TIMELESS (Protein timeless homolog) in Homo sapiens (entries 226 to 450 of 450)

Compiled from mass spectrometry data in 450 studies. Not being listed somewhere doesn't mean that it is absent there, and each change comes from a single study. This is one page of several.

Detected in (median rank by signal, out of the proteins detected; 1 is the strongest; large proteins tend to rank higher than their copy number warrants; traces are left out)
- Calu-3 cells (Homo sapiens with Severe acute respiratory syndrome coronavirus 2) | rank 4800 of 7400 (3 studies, 3200 to 5200)
- Hep3B2.1-7 cells | rank 4600 of 6600 (1 study)
- HT-29 cells | rank 5400 of 9100 (3 studies, 1700 to 6600)
- VCaP cells | rank 4800 of 7100 (1 study)
- BLM cells | rank 5100 of 7700 (1 study)
- OPM-2 cells | rank 5200 of 8100 (1 study)
- placenta barrier model | rank 4900 of 7200 (1 study)
- DAOY cells | rank 4900 of 7000 (1 study)
- BT-20 cells | rank 5300 of 8100 (1 study)
- gastric cancer cell lines | rank 5200 of 7500 (1 study)
- colorectal tumor | rank 6800 of 10000 (1 study)

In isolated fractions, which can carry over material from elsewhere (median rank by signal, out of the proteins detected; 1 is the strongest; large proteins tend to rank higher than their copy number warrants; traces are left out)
- naive pluripotent stem cells, chromatin | rank 960 of 5600 (1 study)

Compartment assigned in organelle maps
- cytosol (UniProt gives nucleus and chromosome) | U2OS cells, HEK293 cells, CFBE41o- cells
- nucleosol | HCC827 cells, MCF7 cells, NCI-H322 cells

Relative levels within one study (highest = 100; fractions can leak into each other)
- CAL-51 cells 100, MCF7 cells 93, T47D cells 70, HCC38 cells 62, down to HCC1419 cells 39
- MDA-MB-453 cells 100, HCC2157 cells 72, HCC1599 cells 65, BT-549 cells 64, down to SUM185PE cells 44
- embryoid bodies 100, induced pluripotent stem cells 83, foreskin fibroblasts 33
- RKO cells 100, induced pluripotent stem cells 54, HT-29 cells 24
- ML-2 cells 100, THP-1 cells 67, RS4;11 cells 54, HL-60 cells 54, down to ME-1 cells 10
- Jurkat cells 100, HEK293T cells 69, SK-N-AS cells 44, CAL-33 cells 36
- HEK293T cells 100, HCT116 cells 78, RPE1 cells 38, U2OS cells 30
- Jurkat cells 100, NCI-H2030 cells 59, A431 cells 54, MCF7 cells 49, down to LPS141 cells 30
- HPAC cells 100, MIA PaCa-2 cells 72, PANC-1 cells 67, Panc 10.05 cells 34, down to SW1990 cells 28

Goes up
- human 22Rv1 prostate cancer cells vs human RWPE-1 benign prostate epithelial cells; 22Rv1 prostate cancer cells vs benign RWPE-1 cells, both in MEM: 1.8x (n=3)
- primary B cells isolated from human peripheral blood and cultured; EBV infection (2 days) vs uninfected: 2.1x (n=3)
- primary B cells isolated from human peripheral blood and cultured; EBV infection (4 days) vs uninfected: 6.6x (n=3)
- primary B cells isolated from human peripheral blood and cultured; EBV infection (7 days) vs uninfected: 4.5x (n=3)
- primary B cells isolated from human peripheral blood and cultured; EBV infection (14 days) vs uninfected: 3.1x (n=3)
- primary B cells isolated from human peripheral blood and cultured; EBV infection (28 days) vs uninfected: 2.5x (n=3)
- human EW-1 Ewing sarcoma cells with doxycycline-inducible EWSR1-FLI1 shRNA; doxycycline-induced EWSR1-FLI1 knockdown vs untreated: 2x (n=3)
- human EW-22 Ewing sarcoma cells with doxycycline-inducible EWSR1-FLI1 shRNA; doxycycline-induced EWSR1-FLI1 knockdown vs untreated: 2.1x (n=3)
- crude chromatin fraction of human HEK293 cells; heat shock vs control: 3.9x (n=3)
- crude chromatin fraction of human HEK293 cells; heat shock followed by recovery vs control: 3.5x (n=3)
- human HFFF-TERT fibroblasts; MG132 (from 2 h after infection) vs no MG132, in vaccinia virus infection at 12 h: 1.5x (n=3)
- human hTERT-RPE-1 cells synchronised with palbociclib; 6 h (S phase) vs 0 h after release from palbociclib arrest: 1.3x (n=2)
- human hTERT-RPE-1 cells synchronised with palbociclib; 10 h (G2) vs 0 h after release from palbociclib arrest: 1.6x (n=2)
- human hTERT-RPE-1 cells synchronised with palbociclib; 15 h (M/early G1) vs 0 h after release from palbociclib arrest: 1.7x (n=2)
- human induced pluripotent stem cells 201B7 vs human dermal fibroblasts HDF1388 in culture; iPSC 201B7 vs parental dermal fibroblasts: quantified only in iPSC (n=3)
- human K029A melanoma cells; pitavastatin plus GGPP vs pitavastatin alone, in BRAF-inhibitor resistant cells: 1.4x (n=3)
- early-stage non-small cell lung cancer tumours; squamous cell carcinoma vs adenocarcinoma: 1.7x (n=32)
- early-stage non-small cell lung cancer tumours; large cell carcinoma vs adenocarcinoma: 1.6x (n=22)
- early-stage non-small cell lung cancer tumours; large cell neuroendocrine carcinoma vs adenocarcinoma: 2.8x (n=10)
- human MCF-7 breast cancer cells FACS-sorted from 3D spheroids; co-culture with neural progenitor cells vs spheroids alone: 1.3x (n=4)
- human PaTu-8902 pancreatic cancer cells; 5 uM brequinar (24 h) vs DMSO: 1.4x (n=3)
- human RD embryonal rhabdomyosarcoma cells; STAU1 knockdown vs control: 1.5x (n=3)
- human induced pluripotent stem cell-derived retinal pigment epithelium monolayers; 48 h after enzymatic dissociation vs undissociated monolayer: 2.1x (n=3)
- human SUM159 breast cancer cells; MZ1-resistant vs parental: 2.4x (n=4)
- human U1 promonocytic cells latently infected with HIV-1; DON vs untreated: 1.6x (n=3)
- human U1 promonocytic cells latently infected with HIV-1; DON plus prostratin vs untreated: 1.4x (n=3)
- human U-2 OS osteosarcoma cells; IFN-γ (24 h) vs untreated control at 24 h: 5.7x (n=3)

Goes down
- human 1BR3-hTERT immortalized fibroblasts; 6 Gy irradiation (48 h) vs untreated, in PBRM1 knockout cells: 4x (n=2)
- human 22Rv1 prostate cancer cells; PeS-9 (4 µM, 48 h) vs DMSO vehicle: 1.5x (n=3)
- human A375 melanoma cells; vemurafenib (24 h) vs untreated: 1.6x (n=3)
- human A375 melanoma cells; riboflavin-deficient vs 1 µM riboflavin medium, 144 h: 1.6x (n=5)
- human A431 epidermoid carcinoma cells; gefitinib (48 h) vs untreated, both with control siRNA: 1.6x (n=3)
- human A549 cells; PR8 virus with NS1 F103/M106 infection vs mock: 1.8x (n=6)
- human A549 lung adenocarcinoma cells; bleomycin (60 ug/mL, 72 h) vs DMSO control: 2.4x (n=5)
- human A549 lung adenocarcinoma cells; dexamethasone (1 µM, 48 h) vs untreated: 2.2x (n=4)
- human A549 cells; influenza A virus infection (18 h) vs mock: 1.7x (n=3)
- human A549 lung carcinoma cells; cisplatin vs dimethylformamide vehicle: 2.9x (n=5)
- human A549-ACE2 cells; SARS-CoV-2 infection (24 h) vs mock: 1.9x (n=4)
- human A549-ACE2 cells; tubercidin vs DMSO, SARS-CoV infected: quantified only in SARS-CoV DMSO (n=4)
- human A673 Ewing sarcoma cells with doxycycline-inducible EWSR1-FLI1 shRNA; doxycycline-induced EWSR1-FLI1 knockdown vs untreated: 2x (n=3)
- human BT474 breast cancer cells; 20 µM E2 vs untreated: 2.1x (n=4)
- 10-week cortical organoids differentiated from human induced pluripotent stem cells vs human induced pluripotent stem cells (UCLiOO017-A-1 line); cortical organoids (IDMA medium) vs undifferentiated iPSCs: quantified only in iPSC (n=3)
- human cultured cell line; 17-AAG vs DMSO, in wild-type cells: 4.3x (n=3)
- human cultured cell line; 17-AAG vs DMSO, in CHIP knockout cells: 3.2x (n=3)
- cultured human cells; covalent PIN1 inhibitor CL41 vs DMSO: 1.5x (n=2)
- cultured human cells; covalent PIN1 inhibitor CL71 vs DMSO: 1.4x (n=2)
- human neural stem cells differentiated in culture for 14 days vs human neural stem cells in culture; 14 days of differentiation (PBS) vs undifferentiated: 1.7x (n=3)
- human DU145 prostate cancer cells; menadione vs untreated: 1.6x (n=4)
- embryoid bodies differentiated from human HS980 embryonic stem cells vs human HS980 embryonic stem cells; embryoid body differentiation vs undifferentiated stem cells: 1.5x (n=3)
- FACS-sorted erythroid cells from in vitro differentiation of human CD34+ hematopoietic stem and progenitor cells; orthochromatic stage vs polychromatophilic stage: 6.5x (n=4)
- patient-derived GNS166 glioma stem cells cultured as adherent neural stem cell cultures; 5 µM FRB44 vs untreated: 1.9x (n=4)
- patient-derived GNS166 glioma stem cells cultured as adherent neural stem cell cultures; 5 µM FRB56 vs untreated: 1.9x (n=4)
- human GSC456 glioblastoma stem cells; YRDC knockdown vs control knockdown, both in high threonine medium: 1.3x (n=4)
- human HCC827 lung adenocarcinoma cells; gefitinib-resistant HCC827/GR vs parental HCC827: 1.9x (n=3)
- human HCCLM3 hepatocellular carcinoma cells; TGFB1 (10 ng/mL, 48 h) vs untreated: 3.2x (n=3)
- human HCT116 colorectal cancer cells; miR-195-5p mimic vs negative control mimic: 1.7x (n=3)
- human HCT116 colorectal cancer cells; miR-497-5p mimic vs negative control mimic: 2x (n=3)
- human HCT116 cells with auxin-inducible degron-tagged UPF1; auxin-induced UPF1 depletion (24 h) vs DMSO: 1.5x (n=4)
- human HEK293 cells; BI03058451 (1 µM, 24 h) vs DMSO: 1.6x (n=3)
- human HEK293 cells; cycloheximide (100 µg/ml, 24 h) vs DMSO: 1.6x (n=3)
- human HEK293 cells; CC-885 (1 µM, 24 h) vs DMSO: 1.6x (n=3)
- human HEK293 wild-type cells; hypoxia (1% O2, 1 week) vs normoxia (21% O2): 2.4x (n=3)
- human HEK293T cells; chronic heat stress 39 °C for 4 days vs 37 °C, wild type: 1.6x (n=3)
- human HEK293T cells; chronic heat stress 39 °C for 1 day vs 37 °C, Hsp90α knockout: 2.4x (n=3)
- human HEK293T cells; chronic heat stress 39 °C for 4 days vs 37 °C, Hsp90α knockout: 2.1x (n=3)
- human HEK293T cells; chronic heat stress 39 °C for 1 day vs 37 °C, Hsp90β knockout: 2.3x (n=3)
- human HEK293T cells; chronic heat stress 39 °C for 4 days vs 37 °C, Hsp90β knockout: 2.1x (n=3)
- human HFFF-TERT telomerase-immortalised foreskin fibroblasts; MVA infection with cytosine arabinoside (18 h) vs mock-infected: 2.1x (n=2)
- human HMC3 microglial cells; narciclasine (24 h) vs DMSO: 1.8x (n=3)
- human HT-1080 fibrosarcoma cells; RSL3 vs vehicle (DMSO): 1.6x (n=3)
- human HT29 colorectal cancer cells; PHD2 and GSTP1 double knockout vs control: 1.9x (n=3)
- NP-40-insoluble fraction of human IMR90 lung fibroblasts; replicative senescent vs proliferative: 2.3x (n=4)
- NP-40-insoluble fraction of human IMR90 lung fibroblasts; replicative senescent vs proliferative, both ATP-supplemented: 2.8x (n=4)
- NP-40-soluble fraction of human IMR90 lung fibroblasts; replicative senescent vs proliferative: quantified only in Proliferative (n=4)
- total lysate of human IMR90 lung fibroblasts; replicative senescent vs proliferative: quantified only in Proliferative (n=4)
- proliferative early-passage human IMR90 lung fibroblasts; Inflachromene (5 days) vs untreated: quantified only in untreated (n=3)
- proliferative early-passage human IMR90 lung fibroblasts; DMAG-17 (3 days) vs untreated: 2.5x (n=3)
- proliferative early-passage human IMR90 lung fibroblasts; hydrogen peroxide (2 h, lysed 24 h later) vs untreated: 3x (n=3)
- human IMR90 lung fibroblasts; replicative senescence vs proliferative cells: 1.8x (n=4)
- human IMR90 lung fibroblasts; replicative senescence vs proliferative: 1.7x (n=4)
- human IMR90 lung fibroblasts; replicative senescence vs proliferative, both treated with 8 uM Bortezomib for 4 h: 1.6x (n=4)
- induced hepatocytes differentiated from human iPSCs in culture vs human induced pluripotent stem cells; induced hepatocytes vs iPSCs, both control: quantified only in iPSC control (n=5)
- H9 human embryonic stem cells differentiating into induced neurons by NGN2 induction; day 8 vs day 0 of neuronal differentiation: 1.3x (n=2)
- H9 human embryonic stem cells differentiating into induced neurons by NGN2 induction; day 12 vs day 0 of neuronal differentiation: 1.5x (n=2)
- human iPSC-derived cells carrying doxycycline-inducible NGN2, cultured feeder-free; day 7 of neuronal induction vs undifferentiated iPSCs: 11x (n=3)
- human iPSC-derived cells carrying doxycycline-inducible NGN2, cultured feeder-free; day 14 of neuronal induction vs undifferentiated iPSCs: 4.1x (n=3)
- human iPSC-derived cardiomyocytes; day 60 vs day 5 of maturation, cTnC D65A mutant: 13x (n=3)
- human induced pluripotent stem cells differentiated into keratinocytes in culture; day 17 of differentiation vs day 0: 5.1x (n=5)
- human KOLF2.1J iPSCs differentiated into neurons in culture; day 7 of neuronal differentiation vs undifferentiated iPSCs: 4.9x (n=5)
- human KOLF2.1J iPSCs differentiated into neurons in culture; day 10 of neuronal differentiation vs undifferentiated iPSCs: 6.5x (n=5)
- human KOLF2.1J iPSCs differentiated into neurons in culture; day 14 of neuronal differentiation vs undifferentiated iPSCs: 11x (n=5)
- human KOLF2.1J iPSCs differentiated into neurons in culture; day 21 of neuronal differentiation vs undifferentiated iPSCs: 9.1x (n=5)
- human KOLF2.1J iPSCs differentiated into neurons in culture; day 28 of neuronal differentiation vs undifferentiated iPSCs: quantified only in day 0 (n=5)
- human NGN3-inducible iPSC-derived neurons (NGN3m line) differentiated in culture; day 5 vs day 0 of doxycycline-induced NGN3 differentiation: quantified only in Day 0 (n=3)
- human NGN3-inducible iPSC-derived neurons (NGN3m line) differentiated in culture; day 5 vs day 3 of doxycycline-induced NGN3 differentiation: quantified only in Day 3 (n=3)
- human Ff-I01 iPSCs differentiated into hepatocyte-like cells in 2D culture; day 4 of differentiation vs day 0 iPSCs: 4.4x (n=2)
- human Ff-I01 iPSCs differentiated into hepatocyte-like cells in 2D culture; day 7 of differentiation vs day 0 iPSCs: 3.3x (n=3)
- human Ff-I01 iPSCs differentiated into hepatocyte-like cells in 2D culture; day 9 of differentiation vs day 0 iPSCs: 4x (n=3)
- human Ff-I01 iPSCs differentiated into hepatocyte-like cells in 2D culture; day 11 of differentiation vs day 0 iPSCs: 6.6x (n=3); this study has 3 more such comparisons
- NP-40-soluble proteins of human K562 cells; heat shock (0 h recovery) vs mock shock: 2.2x (n=3)
- NP-40-soluble proteins of human K562 cells; heat shock (2 h recovery) vs mock shock: 2.3x (n=3)
- immortalized human KM155C25 skeletal muscle satellite cells; differentiation day 1 (24 h) vs proliferating myoblasts (day -1): 2.6x (n=3)
- human LNCaP cells grown in charcoal-stripped serum medium; 10 nM R1881 vs ethanol vehicle: 2.7x (n=3)
- human LNCaP cells; compound T (48 h) vs DMSO: 4.6x (n=3)
- human LUHMES cells differentiated towards neurons in culture; day 15 of differentiation vs day 0, wild type: 4.9x (n=3)
- human MCF-7 breast cancer cells; FGF4 (24 h) vs control: 1.6x (n=3)
- human MCF7 breast cancer cells; STARD7 shRNA knockdown vs control shRNA: 2.4x (n=3)
- human MCF7 breast cancer cells; tamoxifen-resistant (TAMR) vs parental, both serum-starved and unstimulated: 1.7x (n=3)
- human MDA-MB-231 breast cancer cells; palbociclib (7 days) vs DMSO, in serum-containing medium: 1.6x (n=2)
- human MDA-MB-231 breast cancer cells; palbociclib (7 days) vs DMSO, serum-free medium for the last 24 h: 1.6x (n=3)
- Mel-167 circulating melanoma tumor cell line with doxycycline-inducible CTTN shRNA; doxycycline-induced CTTN knockdown vs uninduced: 2.7x (n=3)
- human MHH-ES-1 Ewing sarcoma cells with doxycycline-inducible EWSR1-FLI1 shRNA; doxycycline-induced EWSR1-FLI1 knockdown vs untreated: 1.7x (n=3)
- human MIA PaCa-2 pancreatic cancer cells; JPH203 vs untreated: 1.3x (n=3)
- human MM.1S multiple myeloma cells; palbociclib (24 h) vs DMSO: 1.9x (n=2)
- human MM.1S multiple myeloma cells; YKL-06-102 (24 h) vs DMSO: 1.8x (n=2)
- human MM1.S multiple myeloma cells; dexamethasone plus spironolactone 10 µM vs solvent control: 2.2x (n=4)
- human MM.1S multiple myeloma cells; E14 (1 µM, 18 h) vs DMSO: 3.4x (n=4)
- human MO3.13 oligodendroglial cell line; PMA (96 h) vs untreated: 1.6x (n=3)
- human MO3.13 oligodendroglial cell line; PMA vs untreated: 1.9x (n=3)
- human MOLM-14 acute myeloid leukemia cells; 100 nM crenolanib vs DMSO control: 1.7x (n=3)
- human NB1 neuroblastoma cells; ALKAL2 with lorlatinib vs ALKAL2 alone, 24 h: 1.9x (n=2)
- human NCI-H1944 lung adenocarcinoma cells; IFN-γ (48 h) vs no IFN-γ, both with PTP4A1 siRNA: 1.4x (n=3)
- human NCI-H660 cells; compound T (48 h) vs DMSO: 1.7x (n=3)
- human OMM2.5 uveal melanoma cells expressing Cas9 with a doxycycline-inducible CDS2 sgRNA; doxycycline-induced CDS2 knockout vs DMSO vehicle: 2.6x (n=3)
- human high-grade serous ovarian cancer cells; MEK inhibitor (72 h) vs DMSO: quantified only in DMSO (n=3)
- human PANC-1 pancreatic cancer cells; RMC-7977 (24 h) vs DMSO: 1.7x (n=3)
- human PANC-1 pancreatic cancer cells; RMC-7977 (168 h) vs DMSO: 2.9x (n=3)
- pancreatic cells differentiated in vitro from human embryonic stem cell line HUES8; day 59 duct-like organoids vs day 13 pancreatic progenitors: 1.7x (n=3)
- human PC3 cells; compound T (48 h) vs DMSO: 6.2x (n=3)
- human PC-3 prostate cancer cells; β-boswellic acid (50 µM, 48 h) vs untreated: 1.6x (n=3)
- human RD-ES Ewing sarcoma cells with doxycycline-inducible EWSR1-FLI1 shRNA; doxycycline-induced EWSR1-FLI1 knockdown vs untreated: 2.2x (n=3)
- human ReNcell neural stem cells differentiated into neurons; day 3 vs day 0 of neuronal induction, 2D culture: 5.6x (n=2)
- human ReNcell neural stem cells differentiated into neurons; day 8 vs day 0 of neuronal induction, 2D culture: 4.8x (n=2)
- human ReNcell neural stem cells differentiated into neurons; day 18 vs day 0 of neuronal induction, 2D culture: 4x (n=2)
- human ReNcell neural stem cells differentiated into neurons; day 3 vs day 0 of neuronal induction, 3D culture: 2.8x (n=2); this study has 2 more such comparisons
- human SH-SY5Y neuroblastoma cells; retinoic acid (7 days) vs vehicle: 5.2x (n=3)
- human SH-SY5Y neuroblastoma cells; heterozygous USP7 knockout vs wild type, undifferentiated: 1.6x (n=3)
- human SH-SY5Y neuroblastoma cells; differentiated vs undifferentiated, wild type: 1.8x (n=3)
- human SH-SY5Y neuroblastoma cells; FT671 vs DMSO, undifferentiated: 4.4x (n=3)
- human SH-SY5Y neuroblastoma cells; differentiation for 10 days vs undifferentiated, wild type: 10x (n=3)
- patient-derived SU-DIPGXIII diffuse midline glioma cells; FB23-2 (8 µM, 24 h) vs DMSO: quantified only in DMSO control (n=3)
- human SW1222 colorectal cancer cells; hypoxia vs normoxia, both at pH 7.4: 1.7x (n=3)
- human SW1222 colorectal cancer cells; hypoxia vs normoxia, both at pH 6.4: 3.8x (n=3)
- human SW1222 colorectal cancer cells; acidic pH 6.4 vs pH 7.4, both in hypoxia: 2.7x (n=3)
- intact dorsal forebrain-enriched telencephalic organoids grown from human H9 embryonic stem cells; day 60 vs day 40: 1.7x (n=3)
- intact dorsal forebrain-enriched telencephalic organoids grown from human H9 embryonic stem cells; day 90 vs day 60: 1.4x (n=3)
- human naive pluripotent stem cells differentiated in 2D culture toward trophectoderm; 2% DMSO vs N2B27 medium without DMSO: 1.7x
- human U2OS osteosarcoma cells; Nutlin-3a (24 h) vs DMSO, in parental cells: 3.6x (n=10)
- human U2OS osteosarcoma cells; Nutlin-3a (24 h) vs DMSO, in RFX7 knock-out cells: 3.7x (n=10)
- human VCaP prostate cancer cells after 2 days in hormone-deprived medium; 1 nM R1881 for 14 h vs DMSO: 1.6x (n=3)
- human VL-17A cells (HepG2 derivative overexpressing alcohol dehydrogenase and CYP2E1); 100 mM ethanol for 48 h vs untreated: 3x (n=5)

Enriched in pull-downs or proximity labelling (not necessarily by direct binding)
- PhastID proximity-labeling streptavidin pull-downs from human A549 cells; KRAS G12V PhastID pull-down vs no-bait control: 11x (n=3)
- streptavidin BioID pull-downs from human HEK293 T-REx Flp-In cells; BirA*-FTO pull-down vs NLS-BirA*: 2.6x (n=4)
- anti-HA pull-downs from formaldehyde-crosslinked human HAP1 cells; SRBD1-HA pull-down vs parental cells without HA tag: 3.1x (n=4)
- GFP-Trap pull-downs from nuclear-enriched extracts of human HEK293 Flp-In T-REx cells; eGFP-FAN1 pull-down vs parental cells without GFP-FAN1: quantified only in eGFP-FAN1 bait (n=4)
- anti-GFP chromatin pull-downs from human HEK293T cells with doxycycline-induced GFP-tagged protein; ZBTB11-GFP pull-down vs GFP alone: quantified only in ZBTB11-GFP (n=2)
- streptavidin-bead pull-downs from human HEK293T cell lysate; nucleosome pull-down vs empty beads: quantified only in nucleosome (n=3)
- Af1521 macrodomain pull-downs from human HEK293T cells expressing YFP-PARP14 vs empty control-bead pull-downs from human HEK293T cells expressing YFP-PARP14; Af1521 beads vs empty beads, with macrodomain 1 mutant PARP14 expressed: 3.1x (n=5, technical repeats)
- anti-FLAG pull-downs from human HEK293T cells; NUDT5-3xFlag pull-down vs untagged control pull-down: 2.5x (n=3, technical repeats)
- immunoprecipitates from human JJN3 myeloma cells; anti-DCAF1 pull-down vs IgG pull-down, VPR08 (300)-treated cells: 2.4x (n=3)
- ChIP pull-downs of crosslinked chromatin from human Jurkat cells; MYB ChIP vs IgG ChIP, both DMSO-treated: 2.7x (n=4)
- ChIP pull-downs of crosslinked chromatin from human Jurkat cells; MYB ChIP vs IgG ChIP, both dTAG-treated: 2x (n=4)
- anti-GFP pull-downs from human U2OS (FRT) cells expressing GFP-tagged proteins; PARP1-GFP pull-down vs GFP alone, unirradiated: quantified only in PARP1 (n=4)
- anti-GFP pull-downs from human U2OS (FRT) cells expressing GFP-tagged proteins; PARP1-GFP pull-down vs GFP alone, both UV-C irradiated: quantified only in PARP1, UV (n=4)

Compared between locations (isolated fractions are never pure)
- Homo sapiens; cancer-associated fibroblasts vs cancer cell lines: 5.9x lower (n=3)
- Homo sapiens; fibroblasts vs iPSCs: 2.4x lower (n=3)
- Homo sapiens; foreskin fibroblasts vs H9 embryonic stem cells: 1.6x lower (n=3)
- Homo sapiens; foreskin fibroblasts vs HS980 embryonic stem cells: 1.5x lower (n=3)
- Homo sapiens HEK293F cells; nuclear fraction vs cytoplasmic fraction: 3.4x higher (n=4)
- human HEK293T cells expressing cleavable epitope-tagged REEP5; microsomes vs cell lysate: 1.7x lower (n=3)
- human HEK293T cells expressing cleavable epitope-tagged SEC61b; microsomes vs cell lysate: 2.1x lower (n=3)
- Homo sapiens; HLE cells vs PH5CH hepatocytes: 2.6x higher (n=3)
- Homo sapiens; HT-29 cells vs iPSCs: 2.2x lower (n=3)
- Homo sapiens; RKO cells vs iPSCs: 1.8x higher (n=3)

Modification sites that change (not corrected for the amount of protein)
- S1121 phosphorylation (Q9UNS1): human pancreatic ductal adenocarcinoma cells; copanlisib (24 h) vs vehicle control (24 h): 1.9x lower (n=3)
- S1121 phosphorylation (Q9UNS1): human pancreatic ductal adenocarcinoma cells; copanlisib plus subasumstat (24 h) vs vehicle control (24 h): 1.8x lower (n=3)
- S1121 phosphorylation (Q9UNS1): human RPE1 epithelial cells; DYRK1B-SFB overexpression (doxycycline, 36 h) vs DYRK1B control line: 3.4x lower (n=2)
- S1121 phosphorylation (Q9UNS1): human pluripotent stem cells differentiating into cerebral organoids; 8 days vs 0 min of differentiation: 1.6x lower (n=4)
- S1121 phosphorylation (Q9UNS1): human SW837 colorectal cancer cells; MRTX1257 (72 h) vs DMSO: 1.5x lower (n=4)
- S1149 phosphorylation (Q9UNS1): human cardiac myocytes (HCM) in culture; 10% serum (10 min) vs untreated: 3.3x lower (n=4)
- S1149 phosphorylation (Q9UNS1): human HCT116 cells; Salmonella infection (30 min) vs uninfected: 2x higher (n=3)
- S1149 phosphorylation (Q9UNS1): human HCT116 cells; Salmonella infection (2 h) vs uninfected: 2.4x higher (n=3)
- S1149 phosphorylation (Q9UNS1): human retinal pigment epithelial cells; USP7 inhibitor (4 h) vs untreated: 1.6x higher (n=2)
- S1149 phosphorylation (Q9UNS1): human RPE1 epithelial cells; DYRK1B-SFB overexpression (doxycycline, 36 h) vs DYRK1B control line: 1.7x lower (n=2)
- S1173 phosphorylation (Q9UNS1): FACS-sorted erythroid cells from in vitro differentiation of human CD34+ hematopoietic stem and progenitor cells; orthochromatic stage vs polychromatophilic stage: 2.8x lower (n=4)
- S1173 phosphorylation (Q9UNS1): human foreskin fibroblast HFF-1 cells; monkeypox virus infection (24 h) vs mock: 2.3x lower (n=5)
- S1173 phosphorylation (Q9UNS1): human iPSC-derived alveolar epithelial type 2 cells carrying doxycycline-inducible KRAS G12D; doxycycline-induced KRAS G12D vs vehicle: 1.6x lower (n=4)
- S1173 phosphorylation (Q9UNS1): human pancreatic ductal adenocarcinoma cells; copanlisib (24 h) vs vehicle control (24 h): 1.8x lower (n=3)
- S1173 phosphorylation (Q9UNS1): human retinal pigment epithelial cells; USP7 inhibitor (2 h) vs untreated: 1.3x lower (n=3)
- S1173 phosphorylation (Q9UNS1): human retinal pigment epithelial cells; USP7 inhibitor (4 h) vs untreated: 1.4x lower (n=2)
- S1173 phosphorylation (Q9UNS1): human retinal pigment epithelial cells; okadaic acid vs untreated: 1.4x lower (n=3)
- S1173 phosphorylation (Q9UNS1): human RPE1 epithelial cells; DYRK1B-SFB overexpression (doxycycline, 36 h) vs DYRK1B control line: 2.1x lower (n=2)
- S1173 phosphorylation (Q9UNS1): human RPE-1 retinal pigment epithelial cells; DYRK1A(WT)-SFB overexpression vs parental: 3.7x lower (n=4)
- S1173 phosphorylation (Q9UNS1): human RPE-1 retinal pigment epithelial cells; kinase-dead DYRK1A(K188R)-SFB vs wild-type DYRK1A-SFB overexpression: 2.9x higher (n=4)
- S1173 phosphorylation (Q9UNS1): human SW837 colorectal cancer cells; MRTX1257 (72 h) vs DMSO: 1.5x lower (n=4)
- S1173 phosphorylation (Q9UNS1): human U2OS cells; SP600125 (10 µM, 48 h) vs DMSO: 2.8x lower (n=3)
- S1173 phosphorylation (Q9UNS1): orthotopic xenograft tumours of human HPAF-II pancreatic cancer cells in NSG mice; ETC-159 (56 h) vs vehicle: 3.9x lower (n=5)
- S247 phosphorylation (Q9UNS1): human DLD-1 cells; 10% serum (10 min) vs untreated: 3.3x higher (n=4)
- S281 phosphorylation (Q9UNS1): human retinal pigment epithelial cells; okadaic acid vs untreated: 2.4x higher (n=3)
- S281 phosphorylation (Q9UNS1): human RPE1 epithelial cells; DYRK1B-SFB overexpression (doxycycline, 36 h) vs DYRK1B control line: 1.7x higher (n=2)
- S329 phosphorylation (Q9UNS1): human BL-2 Burkitt lymphoma cells; 30 min anti-IgM stimulation vs unstimulated, both with DMSO solvent: 2.2x higher (n=2)
- Y116 phosphorylation (Q9UNS1): human MCF-7 breast cancer cells; FGF4 (1 h) vs untreated: 3x higher (n=3)